# ROHU_005320, Transgelin, Labeo rohita

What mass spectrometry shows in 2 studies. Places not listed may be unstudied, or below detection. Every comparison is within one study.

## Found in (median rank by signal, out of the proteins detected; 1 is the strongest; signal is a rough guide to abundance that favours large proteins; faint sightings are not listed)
intestine — rank 320 of 2000 (1 study)
kidney (Labeo rohita with Edwardsiella tarda) — rank 400 of 660 (1 study)
kidney — rank 470 of 820 (1 study)